Shroom2, Protein Shroom2 in Rattus norvegicus

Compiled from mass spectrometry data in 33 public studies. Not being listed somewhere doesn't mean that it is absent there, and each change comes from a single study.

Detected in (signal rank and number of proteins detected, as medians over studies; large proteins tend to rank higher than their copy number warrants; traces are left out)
- lateral septum: no. 890 of 3800 (1 study)
- visual cortex: no. 780 of 1900 (1 study)
- medial prefrontal cortex: no. 1200 of 4500 (1 study)
- hippocampus: no. 1400 of 4600 (8 studies, middle half 1200 to 2000)
- cortical neurons: no. 1500 of 4700 (1 study)
- frontal cortex: no. 1700 of 5800 (2 studies, 1300 to 2100)
- INS-1E cells: no. 2400 of 10000 (1 study)
- nucleus accumbens: no. 2000 of 5900 (2 studies, 1500 to 2400)
- neurointermediate lobe of pituitary: no. 2200 of 7400 (2 studies, 2100 to 2400)
- medial amygdala: no. 1800 of 4500 (1 study)
- trigeminal ganglion: no. 1900 of 4800 (1 study)
- brain: no. 1600 of 3300 (5 studies, 1500 to 2300)
- spinal cord: no. 2100 of 5500 (4 studies, 1200 to 3200)
- testis: no. 1700 of 2900 (2 studies, 1600 to 1700)
- neocortex: no. 1800 of 3300 (1 study)
- oligodendrocyte precursor cells: no. 1900 of 3400 (1 study)
- kidney: no. 3200 of 7600 (2 studies, 3100 to 3300)
- cerebellar white matter: no. 2600 of 4900 (1 study)
- heart primordium: no. 4100 of 7200 (1 study)
- primitive heart tube: no. 4500 of 7100 (1 study)

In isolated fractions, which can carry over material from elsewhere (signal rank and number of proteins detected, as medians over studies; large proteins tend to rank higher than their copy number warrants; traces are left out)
- INS-1E cells, nucleus: no. 620 of 9300 (1 study)

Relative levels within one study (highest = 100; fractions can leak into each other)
- fractions of INS-1E cells: nucleus 100, whole 10, cytoplasm 10, membranes 4

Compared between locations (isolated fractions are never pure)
- membrane fraction vs total lysate [Rattus norvegicus INS-1E cells]: 3.2x lower (n=3)
- nucleus vs total lysate [Rattus norvegicus INS-1E cells]: 8.4x higher (n=3)
- liver vs brain [Rattus norvegicus]: 9.8x lower (n=8, technical repeats)

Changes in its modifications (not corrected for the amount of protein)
- S152 phosphorylation (Q7TP36): cyclosporine A (3 days) vs saline vehicle [kidney of Wistar rats]: 1.5x higher (n=4)
- S152 phosphorylation (Q7TP36): tacrolimus vs DMSO/PEG vehicle [kidney of Wistar rats]: 1.7x higher (n=5)